Rae1 (mRNA export factor) in Mus musculus (entries 1 to 158 of 316)

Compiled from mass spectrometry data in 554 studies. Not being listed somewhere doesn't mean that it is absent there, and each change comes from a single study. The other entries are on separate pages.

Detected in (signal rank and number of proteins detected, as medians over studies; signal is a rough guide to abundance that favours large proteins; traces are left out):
• spermatocytes: #340 of 7000 (1 study)
• orthotopic ovarian tumor: #220 of 930 (1 study)
• spermatogonia: #560 of 5900 (2 studies, 480 to 650)
• retinal progenitor cells: #560 of 4700 (1 study)
• bone marrow inflammatory monocytes: #660 of 6700 (1 study)
• kidney medullary cells: #610 of 4200 (1 study)
• hepatoma cells: #890 of 8600 (1 study)
• MH22a cells: #800 of 6300 (1 study)
• CGR8 cells: #780 of 6000 (1 study)
• pluripotent stem cells: #860 of 7000 (1 study)
• induced regulatory T cells: #640 of 3800 (1 study)
• cerebral microvessels: #520 of 2300 (1 study)
• round spermatids: #870 of 6100 (2 studies, 710 to 1000)
• blood progenitor cells: #1000 of 8300 (1 study)
• BMA3.1A7 cells: #890 of 5500 (1 study)
• small cell lung cancer cells: #920 of 5700 (1 study)
• spleen T cells: #720 of 3300 (1 study)
• Hoxb8-FL cells: #650 of 2600 (1 study)
• Th2 cells: #1100 of 7200 (2 studies, 970 to 1200)
• B16-F10 cells: #1100 of 7400 (1 study)
• ML-1 cells: #1100 of 7000 (1 study)
• CD4+ T cells: #1100 of 6600 (8 studies, middle half 990 to 1100)
• posterior presomitic mesoderm: #1100 of 7400 (1 study)
• preCFU-E bone marrow progenitors: #870 of 4400 (1 study)
• preMegE bone marrow progenitors: #860 of 4200 (1 study)
• J774A.1 cells: #1000 of 5900 (1 study)
• somites: #1200 of 7500 (1 study)
• CD8+ T cells: #1100 of 6500 (15 studies, middle half 850 to 1400)
• T cells: #1100 of 6100 (3 studies, 610 to 1200)
• Hepa 1-6 cells: #1100 of 6100 (2 studies, 960 to 1200)
• lung adenocarcinoma cells: #1100 of 5500 (1 study)
• cancer-associated fibroblasts: #1100 of 5500 (1 study)
• anterior presomitic mesoderm: #1200 of 7500 (1 study)
• BV-2 cells: #1100 of 6000 (5 studies, 930 to 1500)
• pancreatic epithelial cells: #1100 of 5400 (1 study)
• gastruloids: #1000 of 5000 (1 study)
• LM3 cells: #1100 of 5800 (1 study)
• Hoxb8 progenitor cells: #1000 of 4800 (1 study)
• lymph node T cells: #1300 of 7000 (1 study)
• pre-B cells: #850 of 3000 (2 studies, 640 to 1100)
• Ba/F3 cells: #1100 of 4900 (3 studies, 990 to 1300)
• primary neurons: #1500 of 9200 (1 study)
• fibroblasts: #1300 of 6400 (2 studies, 1200 to 1400)
• IMG microglial cells: #1400 of 7700 (2 studies, 1300 to 1600)
• mIMCD-3 cells: #1200 of 5100 (2 studies, 910 to 1400)
• immortalized bone marrow-derived macrophages: #1100 of 4400 (5 studies, 870 to 1900)
• embryonic stem cells: #1100 of 4900 (26 studies, middle half 890 to 1400)
• splenic red pulp macrophages: #1300 of 6400 (1 study)
• blastocyst: #1100 of 4400 (3 studies, 1100 to 1300)
• kidney glomerulus: #1600 of 8800 (1 study)
• Neuro-2a cells: #1200 of 5200 (4 studies, 990 to 1300)
• muscle satellite cells: #880 of 2700 (1 study)
• head: #1300 of 5800 (1 study)
• NSC-34 cells: #1400 of 6300 (1 study)
• lineage-negative bone marrow cells: #1100 of 4000 (1 study)
• N9 microglia: #1400 of 6300 (1 study)
• intestinal crypts: #1100 of 4100 (1 study)
• testis: #1400 of 5900 (7 studies, 1000 to 2000)
• late 2-cell embryo: #1300 of 5200 (2 studies, 1100 to 1500)
• intestinal epithelial cells: #1500 of 7300 (1 study)
• activated B cells: #1600 of 7800 (2 studies, 1500 to 1700)
• cortical neurons (Mus musculus with West Nile virus): #1300 of 4800 (1 study)
• Paneth cells: #1200 of 4600 (1 study)
• Paneth cells (Mus musculus with Salmonella enterica): #1200 of 4600 (1 study)
• naive CD8+ T cells: #1300 of 4700 (2 studies, 840 to 1700)
• hematopoietic progenitor cells: #1500 of 6600 (1 study)
• ovary: #1600 of 6900 (2 studies, 1400 to 1700)
• skin fibroblasts: #1400 of 5400 (1 study)
• cytotoxic T cells: #1500 of 6600 (5 studies, 1200 to 1800)
• morula: #1200 of 4300 (2 studies)
• embryonic fibroblasts: #1500 of 5900 (24 studies, middle half 1300 to 1700)
• LLC cells: #1400 of 5500 (1 study)
• spinal cord stem cell cultures: #1400 of 4900 (1 study)
• embryonic cerebral cortex: #1600 of 6200 (2 studies, 1500 to 1600)
• MEF cells: #1400 of 5100 (1 study)
• bone marrow pro/pre-B cells: #1300 of 4200 (1 study)
• MII oocytes: #1500 of 5200 (3 studies, 1400 to 1900)
• leukemia stem cells: #1600 of 6100 (2 studies, 1400 to 1700)
• natural killer cells: #1400 of 4600 (2 studies, 1300 to 1500)
• late 1-cell embryo: #1500 of 5200 (2 studies, 1200 to 1700)
• mammary tumor cells: #1100 of 2700 (1 study)
• neural stem cells: #1300 of 4000 (3 studies, 1200 to 1300)
• microglia: #1600 of 6100 (8 studies, middle half 1400 to 2100)
• peritoneal macrophages: #1700 of 6800 (1 study)
• sperm: #1300 of 4200 (3 studies, 1300 to 1500)
• brainstem: #1500 of 5000 (2 studies, 1200 to 1700)
• E0771 cells: #1600 of 6000 (1 study)
• 4-cell embryo: #1300 of 3600 (2 studies, 1200 to 1300)
• neuroblastoma tumor: #1900 of 8200 (2 studies, 1900 to 2000)
• cultured microglia: #1800 of 7000 (1 study)
• cortical neurons: #1600 of 5800 (6 studies, 1100 to 2400)
• Hoxb8-derived macrophages: #1600 of 5100 (2 studies, 1300 to 1800)
• primary myoblasts: #1500 of 5000 (2 studies, 1200 to 1900)
• pancreatic cancer cells: #1800 of 7100 (1 study)
• AML cells: #1600 of 5600 (1 study)
• lung fibroblasts: #1900 of 7100 (1 study)
• thymus: #2000 of 7800 (3 studies, 1400 to 2400)
• 8-cell embryo: #1400 of 3900 (2 studies, 1200 to 1600)
• cardiac outflow tract: #1800 of 6200 (1 study)
• NCU10K cells: #1400 of 3600 (1 study)
• bone marrow monocytes: #1500 of 4100 (1 study)
• GT1-7 cells: #1500 of 4200 (1 study)
• bEnd.3 cells: #1700 of 5300 (2 studies, 1500 to 1900)
• pericytes: #1600 of 5000 (1 study)
• cortical astrocytes: #1900 of 6500 (1 study)
• intestinal organoids: #1600 of 4600 (3 studies, 1500 to 2800)
• Y1 cells: #1400 of 3400 (1 study)
• marginal zone B cells: #1600 of 4900 (1 study)
• LSK hematopoietic stem and progenitor cells: #920 of 1500 (1 study)
• RAW264.7 cells: #1700 of 5100 (4 studies, 880 to 2300)
• splenic marginal zone B cells: #1600 of 4900 (1 study)
• B16 cells: #1800 of 5600 (1 study)
• colon epithelial cells: #1600 of 4700 (5 studies, 1400 to 1900)
• astrocytes: #2000 of 6800 (2 studies, 1300 to 2700)
• embryo: #1800 of 5400 (2 studies, 1200 to 2400)
• liver sinusoidal endothelial cells: #2000 of 6500 (1 study)
• bone marrow neutrophils: #1600 of 4000 (3 studies, 870 to 2100)
• TtT/GF cells: #1100 of 2000 (1 study)
• cortical cultures (Mus musculus with Human alphaherpesvirus 1): #1600 of 4100 (1 study)
• fetal liver HSPCs: #1500 of 3800 (1 study)
• AML12 cells: #1600 of 4100 (3 studies, 1300 to 2100)
• paw skin: #2100 of 6900 (2 studies, 1900 to 2200)
• CLU177 cells: #1600 of 4100 (1 study)
• preosteoclasts: #1900 of 5600 (1 study)
• neural retina: #2000 of 6200 (2 studies, 1800 to 2200)
• lung tumor: #1800 of 5000 (2 studies, 1800 to 1900)
• B cells: #2000 of 6000 (3 studies, 1500 to 2900)
• splenic CD4+ T cells: #1100 of 1700 (1 study)
• dorsal root ganglion: #2400 of 8800 (2 studies, 2100 to 2700)
• lung neutrophils: #1600 of 4000 (2 studies, 1600 to 1700)
• lens: #1400 of 3100 (2 studies, 1200 to 1700)
• hepatocytes: #2200 of 7100 (2 studies, 2000 to 2300)
• pancreatic cancer organoids: #1800 of 5100 (1 study)
• lymph node fibroblastic reticular cells: #1400 of 2800 (1 study)
• nucleus pulposus: #1700 of 4300 (1 study)
• macrophages: #1900 of 5500 (2 studies, 1700 to 2200)
• full-grown oocytes: #1500 of 3400 (1 study)
• cortical cultures: #1700 of 4200 (1 study)
• embryo head: #2300 of 7400 (1 study)
• MutuDC cells: #2100 of 6400 (1 study)
• thoracic aorta: #2400 of 7900 (1 study)
• neocortex: #1900 of 5100 (1 study)
• reprogrammed hepatocytes: #1600 of 3800 (1 study)
• neural progenitor cells: #1800 of 4600 (2 studies, 1100 to 2500)
• immortalized macrophages: #1900 of 4900 (1 study)
• naive CD4+ T cells: #1700 of 3800 (3 studies, 1300 to 3100)
• cortical thymic epithelial cells: #1500 of 2900 (1 study)
• NIH-3T3 cells: #1900 of 4900 (7 studies, 1700 to 2700)
• bone marrow-derived dendritic cells (Mus musculus with Murine coronavirus): #1400 of 2600 (1 study)
• pancreatic islets: #2300 of 7200 (4 studies, 2300 to 2500)
• spleen: #2300 of 7000 (10 studies, middle half 2000 to 2900)
• lung tumor-derived cells: #1200 of 1800 (1 study)
• bone marrow-derived macrophages: #2200 of 6200 (8 studies, middle half 1900 to 2500)
• osteoclasts: #1600 of 3400 (1 study)
• calvarial osteoblasts: #2000 of 4800 (1 study)
• γδT17 cells: #2200 of 6100 (1 study)
• 3T3-L1 adipocytes: #1600 of 3000 (1 study)
• spinal cord macrophages: #2600 of 8400 (1 study)